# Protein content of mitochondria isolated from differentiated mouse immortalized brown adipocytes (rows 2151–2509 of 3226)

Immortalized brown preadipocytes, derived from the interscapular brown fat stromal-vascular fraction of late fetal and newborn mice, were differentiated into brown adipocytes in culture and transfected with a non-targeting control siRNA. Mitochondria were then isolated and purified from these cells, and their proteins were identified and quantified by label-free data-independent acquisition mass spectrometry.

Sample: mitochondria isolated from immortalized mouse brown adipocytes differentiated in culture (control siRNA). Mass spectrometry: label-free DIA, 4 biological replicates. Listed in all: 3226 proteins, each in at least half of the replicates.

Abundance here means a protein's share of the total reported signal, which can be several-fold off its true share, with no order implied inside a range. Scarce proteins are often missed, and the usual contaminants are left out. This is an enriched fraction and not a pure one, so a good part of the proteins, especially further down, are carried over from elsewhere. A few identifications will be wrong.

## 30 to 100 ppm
• Acacb [E9Q4Z2] | usual location: mitochondrion
• Acss2 [Q9QXG4] | usual location: cytoplasm and cytosol
• Acyp2 [P56375]
• Ahcy [P50247] | usual location: cytoplasm and melanosome
• Akap9 [Q70FJ1] | usual location: Golgi and cytoplasm
• Aldh3b2 [E9Q3E1] | usual location: lipid droplet
• Antkmt [Q501J2] | usual location: mitochondrion
• Arf5 [P84084] | usual location: Golgi and cytoplasm
• Arhgef17 [Q80U35]
• Arl6 [O88848] | usual location: cell projection and cilium membrane
• Atox1 [O08997]
• Atp6v1h [Q8BVE3] | usual location: cytoplasmic vesicle and clathrin-coated vesicle membrane
• Bclaf1 [Q8K019] | usual location: cytoplasm and nucleus
• Cbr3 [Q8K354] | usual location: cytoplasm
• Ccny [Q8BGU5] | usual location: cell membrane
• Cdc5l [Q6A068] | usual location: nucleus and cytoplasm
• Cdk5rap3 [Q99LM2] | usual location: endoplasmic reticulum and cytoplasm
• Cenpv [Q9CXS4] | usual location: chromosome and centromere
• Cfl2 [P45591] | usual location: nucleus and cytoplasm
• Chid1 [Q922Q9] | usual location: secreted and lysosome
• Chmp1a [Q921W0] | usual location: cytoplasm and endosome membrane
• Chmp2a [Q9DB34] | usual location: late endosome membrane and cytoplasm
• Clec2d [Q91V08] | usual location: cell membrane
• Cntfr [O88507] | usual location: cell membrane
• Coq8b [Q566J8] | usual location: mitochondrion and cytoplasm
• Csnk2a2 [O54833] | usual location: nucleus and cytoplasm
• Ctps2 [P70303]
• Cul3 [Q9JLV5] | usual location: nucleus and Golgi
• Cux1 [P53564] | usual location: nucleus
• Dctn1 [O08788] | usual location: cytoplasm and cytoskeleton
• Ddx21 [Q9JIK5] | usual location: nucleus and nucleolus
• Deptor [Q570Y9] | usual location: lysosome
• Dhx36 [Q8VHK9] | usual location: nucleus and cytoplasm
• Dnaja1 [P63037] | usual location: membrane and cytoplasm
• Dnajc13 [D4AFX7]
• Dnajc28 [Q8VCE1]
• Efnb1 [P52795] | usual location: cell membrane and membrane raft
• Eftud2 [O08810] | usual location: nucleus
• Egfr [Q01279] | usual location: cell membrane and endoplasmic reticulum
• Eif6 [O55135] | usual location: cytoplasm and nucleus
• Elob [P62869] | usual location: nucleus
• Eloc [P83940] | usual location: nucleus
• Enpep [P16406] | usual location: cell membrane
• Enpp1 [P06802] | usual location: cell membrane and basolateral cell membrane
• Erap1 [Q9EQH2] | usual location: endoplasmic reticulum
• Erbin [Q80TH2] | usual location: cell junction and hemidesmosome
• F3 [P20352] | usual location: membrane
• Fam234a [Q8C0Z1] | usual location: membrane
• Fam3a [Q9D8T0] | usual location: secreted
• Fam98b [Q80VD1] | usual location: nucleus and cytoplasm
• Farp2 [Q91VS8]
• Galnt1 [O08912] | usual location: Golgi and secreted
• Glt8d1 [Q6NSU3] | usual location: membrane
• Grb2 [Q60631] | usual location: nucleus and cytoplasm
• Hnrnpll [Q921F4]
• Hnrnpul1 [Q8VDM6] | usual location: nucleus
• Ilf3 [Q9Z1X4] | usual location: nucleus and nucleolus
• Itga3 [Q62470] | usual location: cell membrane and cell projection
• Lrig1 [P70193] | usual location: cell membrane
• Lrrc47 [Q505F5]
• Lrrc57 [Q9D1G5] | usual location: membrane
• Luzp1 [Q8R4U7] | usual location: cytoplasm and cytoskeleton
• Mettl15 [Q9DCL4] | usual location: mitochondrion
• Mpdz [Q8VBX6] | usual location: cell membrane and apical cell membrane
• Mrm1 [Q99J25] | usual location: mitochondrion
• Mtif3 [Q9CZD5] | usual location: mitochondrion
• Mybbp1a [Q7TPV4] | usual location: nucleus and nucleolus
• Myo19 [Q5SV80] | usual location: mitochondrion and cytoplasm
• Naa10 [Q9QY36] | usual location: cytoplasm and nucleus
• Napa [Q9DB05] | usual location: cell membrane
• Nbas [E9Q411]
• Nif3l1 [Q9EQ80] | usual location: cytoplasm and nucleus
• Nop58 [Q6DFW4] | usual location: nucleus and nucleolus
• Nt5e [Q61503] | usual location: cell membrane
• Nudt12 [Q9DCN1] | usual location: cytoplasm and peroxisome
• Nudt6 [Q8CH40] | usual location: cytoplasm and nucleus
• Osbpl8 [B9EJ86] | usual location: endoplasmic reticulum and nucleus
• P3h4 [Q8K2B0] | usual location: endoplasmic reticulum
• Pak2 [Q8CIN4] | usual location: cytoplasm and nucleus
• Pald1 [P70261] | usual location: cytoplasm and cytosol
• Parvb [Q9ES46] | usual location: cell junction and focal adhesion
• Pcmt1 [P23506] | usual location: cytoplasm and cytosol
• Pdcd10 [Q8VE70] | usual location: cytoplasm and Golgi
• Pdcd4 [Q61823] | usual location: nucleus and cytoplasm
• Pdcd6ip [Q9WU78] | usual location: cytoplasm and cytosol
• Pdss2 [Q33DR3] | usual location: mitochondrion
• Pecr [Q99MZ7] | usual location: peroxisome
• Pex11b [Q9Z210] | usual location: peroxisome
• Pex3 [Q9QXY9] | usual location: peroxisome
• Phospho1 [Q8R2H9] | usual location: extracellular vesicle
• Pi4k2a [Q2TBE6] | usual location: Golgi and membrane raft
• Pin4 [Q9CWW6] | usual location: nucleus and nucleolus
• Pomgnt1 [Q91X88] | usual location: Golgi
• Ppid [Q9CR16] | usual location: cytoplasm and nucleus
• Ppp2r5a [Q6PD03] | usual location: cytoplasm and nucleus
• Praf2 [Q9JIG8] | usual location: endosome membrane
• Prelid3b [Q9CYY7]
• Psmc3 [O88685] | usual location: cytoplasm and nucleus
• Psmc4 [P54775] | usual location: cytoplasm and nucleus
• Psmc5 [P62196] | usual location: cytoplasm and nucleus
• Psmd1 [Q3TXS7]
• Psmd12 [Q9D8W5]
• Ptges3 [Q9R0Q7] | usual location: cytoplasm
• Ptpn4 [Q9WU22] | usual location: cell membrane and cytoplasm
• Ptprm [P28828] | usual location: cell membrane
• Rab3gap2 [Q8BMG7] | usual location: cytoplasm and endoplasmic reticulum
• Ralgapa2 [A3KGS3] | usual location: cytoplasm
• Raver1 [Q9CW46] | usual location: nucleus and cytoplasm
• Rbbp4 [Q60972] | usual location: nucleus and chromosome
• Rcc1 [Q8VE37] | usual location: nucleus and chromosome
• Reep5 [Q60870] | usual location: endoplasmic reticulum and sarcoplasmic reticulum membrane
• Retreg3 [Q9CQV4] | usual location: endoplasmic reticulum
• Rnaset2a [C0HKG5] | usual location: secreted and lysosome
• Rp2 [Q9EPK2] | usual location: cell membrane and cell projection
• Sdcbp [O08992] | usual location: cell junction and focal adhesion
• Sec24a [Q3U2P1] | usual location: cytoplasmic vesicle and copii-coated vesicle membrane
• Sec24d [Q6NXL1]
• Sec61a2 [Q9JLR1] | usual location: endoplasmic reticulum
• Selenot [P62342] | usual location: endoplasmic reticulum
• Septin10 [Q8C650] | usual location: cytoplasm and cytoskeleton
• Sf3a1 [Q8K4Z5] | usual location: nucleus
• Sirt5 [Q8K2C6] | usual location: mitochondrion and cytoplasm
• Slc25a13 [Q9QXX4] | usual location: mitochondrion
• Slc26a6 [Q8CIW6] | usual location: cell membrane and apical cell membrane
• Slc30a6 [Q8BJM5] | usual location: Golgi
• Slc5a3 [Q9JKZ2] | usual location: apical cell membrane and basolateral cell membrane
• Slc6a6 [O35316] | usual location: cell membrane
• Smarcc2 [Q6PDG5] | usual location: nucleus
• Smc2 [Q8CG48] | usual location: nucleus and cytoplasm
• Smc3 [Q9CW03] | usual location: nucleus and chromosome
• Snrnp200 [Q6P4T2] | usual location: nucleus
• Snrpb2 [Q9CQI7] | usual location: nucleus
• Stau1 [Q9Z108] | usual location: cytoplasm and rough endoplasmic reticulum
• Strn3 [Q9ERG2] | usual location: cytoplasm and membrane
• Stx7 [O70439] | usual location: early endosome membrane
• Svil [Q8K4L3] | usual location: cell membrane and cytoplasm
• Taldo1 [Q93092] | usual location: nucleus and cytoplasm
• Tgfbr3 [O88393] | usual location: cell membrane and secreted
• Tmem165 [P52875] | usual location: Golgi
• Tmf1 [B9EKI3] | usual location: cytoplasm and nucleus
• Tnrc6b [Q8BKI2] | usual location: cytoplasm and p-body
• Tns2 [Q8CGB6] | usual location: cell junction and focal adhesion
• Trappc4 [Q9ES56] | usual location: postsynaptic cell membrane and Golgi
• Trappc5 [Q9CQA1] | usual location: Golgi and endoplasmic reticulum
• Trip11 [E9Q512]
• Trmu [Q9DAT5] | usual location: mitochondrion
• Ttc7b [E9Q6P5] | usual location: cytoplasm and cytosol
• U2surp [Q6NV83] | usual location: nucleus
• Ube2i [P63280] | usual location: nucleus and cytoplasm
• Ube2j1 [Q9JJZ4] | usual location: endoplasmic reticulum
• Ube2n [P61089] | usual location: nucleus and cytoplasm
• Ubtf [P25976] | usual location: nucleus and nucleolus
• Ufc1 [Q9CR09]
• Use1 [Q9CQ56] | usual location: endoplasmic reticulum
• Vasn [Q9CZT5] | usual location: membrane
• Vma12 [Q5SYH2] | usual location: cytoplasmic vesicle and copi-coated vesicle membrane
• Xpnpep1 [Q6P1B1] | usual location: cytoplasm and cytosol
• Ywhah [P68510] | usual location: cytoplasm
• Ywhaq [P68254] | usual location: cytoplasm

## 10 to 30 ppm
• Aaas [P58742] | usual location: nucleus and nuclear pore complex
• Abcd1 [P48410] | usual location: peroxisome and mitochondrion
• Abhd13 [Q80UX8] | usual location: membrane
• Abhd5 [Q9DBL9] | usual location: cytoplasm and lipid droplet
• Acp5 [Q05117] | usual location: lysosome
• Actl6a [Q9Z2N8] | usual location: nucleus
• Actn1 [Q7TPR4] | usual location: cytoplasm and cytoskeleton
• Agrn [A2ASQ1] | usual location: synapse and cell membrane
• Alg2 [Q9DBE8] | usual location: endoplasmic reticulum
• Angel2 [Q8K1C0]
• Ap3b1 [Q9Z1T1] | usual location: cytoplasmic vesicle and clathrin-coated vesicle membrane
• App [P12023] | usual location: cell membrane and membrane
• Arhgdia [Q99PT1] | usual location: cytoplasm
• Arhgef7 [Q9ES28] | usual location: cell junction and focal adhesion
• Asns [Q61024]
• Atp11c [Q9QZW0] | usual location: cell membrane and endoplasmic reticulum
• Atp23 [Q9CWQ3]
• Atp6ap2 [Q9CYN9] | usual location: endoplasmic reticulum and lysosome
• Atp6v1g1 [Q9CR51] | usual location: apical cell membrane
• Atp7a [Q64430] | usual location: Golgi and cell membrane
• Aup1 [P70295] | usual location: endoplasmic reticulum and lipid droplet
• Bad [Q61337] | usual location: mitochondrion and cytoplasm
• Baiap2 [Q8BKX1] | usual location: cytoplasm and membrane
• Baz1b [Q9Z277] | usual location: nucleus
• Cd44 [P15379] | usual location: cell membrane and cell projection
• Cd47 [Q61735] | usual location: cell membrane
• Chst12 [Q99LL3] | usual location: Golgi
• Cmbl [Q8R1G2] | usual location: cytoplasm and cytosol
• Cnot2 [Q8C5L3] | usual location: cytoplasm and nucleus
• Cnot9 [Q9JKY0] | usual location: nucleus and cytoplasm
• Cog3 [Q8CI04] | usual location: Golgi
• Copz1 [P61924] | usual location: cytoplasm and Golgi
• Cpne3 [Q8BT60] | usual location: nucleus and cytoplasm
• Creld1 [Q91XD7] | usual location: membrane
• Csnk1a1 [Q8BK63] | usual location: cytoplasm and cytoskeleton
• Csrp2 [P97314] | usual location: nucleus
• Cstb [Q62426] | usual location: cytoplasm
• Ctdsp1 [P58466] | usual location: nucleus
• Cul2 [Q9D4H8] | usual location: nucleus
• Cyrib [Q921M7] | usual location: membrane and mitochondrion
• Dhfr [P00375] | usual location: mitochondrion and cytoplasm
• Dhrsx [Q8VBZ0] | usual location: lipid droplet and secreted
• Dnajb1 [Q9QYJ3] | usual location: cytoplasm and nucleus
• Dnajc1 [Q61712] | usual location: endoplasmic reticulum and nucleus
• Dock7 [Q8R1A4] | usual location: cell projection and axon
• Dync1li2 [Q6PDL0] | usual location: cytoplasm and cytoskeleton
• Eif3j1 [Q3UGC7] | usual location: cytoplasm
• Eif3k [Q9DBZ5] | usual location: nucleus and cytoplasm
• Elp1 [Q7TT37] | usual location: cytoplasm and nucleus
• Enpp5 [Q9EQG7] | usual location: secreted and membrane
• Epb41l3 [Q9WV92] | usual location: cytoplasm and cytoskeleton
• Epb41l5 [Q8BGS1] | usual location: cytoplasm and cell junction
• Eps15 [P42567] | usual location: cytoplasm and cell membrane
• Erlin1 [Q91X78] | usual location: endoplasmic reticulum
• Farp1 [F8VPU2] | usual location: cell membrane and synapse
• Fdx2 [Q9CPW2] | usual location: mitochondrion
• Fhod1 [Q6P9Q4] | usual location: cytoplasm and cytosol
• Fkbp4 [P30416] | usual location: cytoplasm and cytosol
• Fuca2 [Q99KR8] | usual location: secreted
• Gart [Q64737]
• Gbf1 [Q6DFZ1] | usual location: Golgi and endoplasmic reticulum
• Gigyf2 [Q6Y7W8]
• Golga7 [Q91W53] | usual location: Golgi
• Gstm2 [P15626] | usual location: cytoplasm
• Gtpbp1 [O08582] | usual location: cytoplasm
• Gtpbp6 [Q3U6U5]
• H2ac20 [Q64523] | usual location: nucleus and chromosome
• Hdgf [P51859] | usual location: nucleus and cytoplasm
• Hgs [Q99LI8] | usual location: cytoplasm and early endosome membrane
• Hnrnpa0 [Q9CX86] | usual location: nucleus
• Ifit1 [Q64282] | usual location: cytoplasm
• Inpp5a [Q7TNC9] | usual location: cell membrane and cell projection
• Iqgap1 [Q9JKF1] | usual location: cell membrane and nucleus
• Iqgap2 [Q3UQ44]
• Ist1 [Q9CX00] | usual location: cytoplasmic vesicle and cytoplasm
• Itpa [Q9D892] | usual location: cytoplasm
• Kbtbd11 [Q8BNW9]
• Keap1 [Q9Z2X8] | usual location: cytoplasm and nucleus
• Lancl1 [O89112] | usual location: cytoplasm and cell membrane
• Larp4b [Q6A0A2] | usual location: cytoplasm and cytosol
• Lemd2 [Q6DVA0] | usual location: nucleus and cytoplasm
• Lpp [Q8BFW7] | usual location: nucleus and cytoplasm
• Ltc4s [Q60860] | usual location: nucleus and endoplasmic reticulum
• Luc7l2 [Q7TNC4] | usual location: nucleus and nucleoplasm
• Manea [Q6NXH2] | usual location: Golgi
• Mark2 [Q05512] | usual location: cell membrane and lateral cell membrane
• Mb [P04247] | usual location: cytoplasm and sarcoplasm
• Mgat4b [Q812F8] | usual location: Golgi
• Micu2 [Q8CD10] | usual location: mitochondrion
• Micu3 [Q9CTY5] | usual location: mitochondrion
• Mrc2 [Q64449] | usual location: membrane
• Mttp [O08601] | usual location: endoplasmic reticulum and Golgi
• Mul1 [Q8VCM5] | usual location: mitochondrion and peroxisome
• Mvp [Q9EQK5] | usual location: cytoplasm and nucleus
• Myg1 [Q9JK81] | usual location: nucleus and nucleoplasm
• Myo5a [Q99104]
• Nap1l1 [P28656] | usual location: nucleus and cytoplasm
• Necap2 [Q9D1J1] | usual location: cytoplasmic vesicle and clathrin-coated vesicle membrane
• Nherf1 [P70441] | usual location: cytoplasm and apical cell membrane
• Nhlrc3 [Q8CCH2]
• Nkiras2 [Q9CR56] | usual location: cytoplasm
• Nlrx1 [Q3TL44] | usual location: mitochondrion
• Nolc1 [E9Q5C9] | usual location: nucleus and nucleolus
• Nploc4 [P60670] | usual location: cytoplasm and cytosol
• Nt5c2 [Q3V1L4] | usual location: cytoplasm and cytosol
• Nt5dc3 [Q3UHB1]
• Nup133 [Q8R0G9] | usual location: nucleus and nuclear pore complex
• Nup93 [Q8BJ71] | usual location: nucleus and nuclear pore complex
• Ola1 [Q9CZ30] | usual location: cytoplasm and nucleus
• Os9 [Q8K2C7] | usual location: endoplasmic reticulum
• Oxsm [Q9D404] | usual location: mitochondrion
• Parp12 [Q8BZ20] | usual location: nucleus and Golgi
• Pcyt1a [P49586] | usual location: cytoplasm and cytosol
• Pdlim5 [Q8CI51] | usual location: postsynaptic density and presynapse
• Pigk [Q9CXY9] | usual location: endoplasmic reticulum
• Plaa [P27612] | usual location: nucleus and cytoplasm
• Plcd3 [Q8K2J0] | usual location: membrane and cytoplasm
• Plxna1 [P70206] | usual location: cell membrane
• Plxnd1 [Q3UH93] | usual location: cell membrane and cell projection
• Ppa1 [Q9D819] | usual location: cytoplasm
• Ppil1 [Q9D0W5] | usual location: nucleus
• Ppt1 [O88531] | usual location: lysosome and secreted
• Pptc7 [Q6NVE9] | usual location: mitochondrion
• Prnp [P04925] | usual location: cell membrane and Golgi
• Prpf40a [Q9R1C7] | usual location: nucleus
• Prpf6 [Q91YR7] | usual location: nucleus and nucleoplasm
• Prrc1 [Q3UPH1] | usual location: Golgi and cytoplasm
• Prrc2a [Q7TSC1] | usual location: cytoplasm and nucleus
• Psat1 [Q99K85]
• Psmb4 [P99026] | usual location: cytoplasm and nucleus
• Psmb5 [O55234] | usual location: cytoplasm and nucleus
• Psmb7 [P70195] | usual location: cytoplasm and nucleus
• Psmc6 [P62334] | usual location: cytoplasm and nucleus
• Psmd2 [Q8VDM4]
• Psmd3 [P14685]
• Psmd6 [Q99JI4]
• Psmd8 [Q9CX56]
• Ptgs1 [P22437] | usual location: microsome membrane and endoplasmic reticulum
• Ptms [Q9D0J8]
• Puf60 [Q3UEB3] | usual location: nucleus
• Pum1 [Q80U78] | usual location: cytoplasm and p-body
• Pygb [Q8CI94]
• Rad50 [P70388] | usual location: nucleus and chromosome
• Rbm25 [B2RY56] | usual location: nucleus and cytoplasm
• Rbm39 [Q8VH51] | usual location: nucleus
• Recql [Q9Z129] | usual location: nucleus
• Retreg2 [Q6NS82] | usual location: endoplasmic reticulum
• Retsat [Q64FW2] | usual location: endoplasmic reticulum
• Rheb [Q921J2] | usual location: endomembrane system and lysosome
• Rnf213 [E9Q555] | usual location: cytoplasm and cytosol
• Ruvbl2 [Q9WTM5] | usual location: nucleus and nucleoplasm
• Scamp2 [Q9ERN0] | usual location: Golgi and recycling endosome membrane
• Sdhaf3 [Q8BQU3] | usual location: mitochondrion
• Sec22a [Q8BH47] | usual location: endoplasmic reticulum
• Sirpa [P97797] | usual location: membrane
• Slc12a4 [Q9JIS8] | usual location: cell membrane
• Slc25a26 [Q5U680] | usual location: mitochondrion
• Slc25a29 [Q8BL03] | usual location: mitochondrion
• Slmap [Q3URD3] | usual location: cell membrane and sarcolemma
• Snx12 [O70493] | usual location: membrane
• Snx18 [Q91ZR2] | usual location: endomembrane system and endosome membrane
• Snx2 [Q9CWK8] | usual location: early endosome membrane and cell projection
• Snx27 [Q3UHD6] | usual location: early endosome membrane and cytoplasm
• Sptlc1 [O35704] | usual location: endoplasmic reticulum
• Srrm1 [Q52KI8] | usual location: nucleus
• Srrm2 [Q8BTI8] | usual location: nucleus
• Srrt [Q99MR6] | usual location: nucleus and nucleoplasm
• Srsf9 [Q9D0B0] | usual location: nucleus
• Stx8 [O88983] | usual location: membrane
• Sugt1 [Q9CX34] | usual location: cytoplasm and nucleus
• Sumf1 [Q8R0F3] | usual location: endoplasmic reticulum
• Syne2 [Q6ZWQ0] | usual location: nucleus and sarcoplasmic reticulum membrane
• Tagln2 [Q9WVA4]
• Them4 [Q3UUI3] | usual location: cell membrane and cell projection
• Tmcc3 [Q8R310] | usual location: endoplasmic reticulum
• Tmed1 [Q3V009] | usual location: cell membrane and endoplasmic reticulum
• Tmem19 [Q91W52] | usual location: membrane
• Tmem242 [Q8VCR3] | usual location: mitochondrion
• Tmem59 [Q9QY73] | usual location: late endosome membrane and lysosome
• Tmx4 [Q8C0L0] | usual location: nucleus and endoplasmic reticulum
• Top1 [Q04750] | usual location: nucleus and nucleolus
• Tp53 [P02340] | usual location: cytoplasm and nucleus
• Tpm4 [Q6IRU2] | usual location: cytoplasm and cytoskeleton
• Trappc1 [Q5NCF2] | usual location: Golgi and endoplasmic reticulum
• Trim25 [Q61510] | usual location: cytoplasm and stress granule
• Tubgcp2 [Q921G8] | usual location: cytoplasm and cytoskeleton
• Tubgcp3 [P58854] | usual location: cytoplasm and cytoskeleton
• Txlna [Q6PAM1]
• Txndc15 [Q6P6J9] | usual location: cell projection and cilium membrane
• Ube4b [Q9ES00] | usual location: cytoplasm and nucleus
• Ugt1a6b [K9J7B2]
• Usp19 [Q3UJD6] | usual location: endoplasmic reticulum
• Vamp7 [P70280] | usual location: cytoplasmic vesicle and secretory vesicle membrane
• Vps13c [Q8BX70] | usual location: mitochondrion and lipid droplet
• Vps16 [Q920Q4] | usual location: late endosome membrane and lysosome
• Vps33a [Q9D2N9] | usual location: cytoplasmic vesicle and late endosome membrane
• Vps35l [Q8BWQ6] | usual location: membrane and endosome
• Vps45 [P97390] | usual location: Golgi and endosome membrane
• Zc3h15 [Q3TIV5] | usual location: cytoplasm and nucleus
• Znf326 [O88291] | usual location: nucleus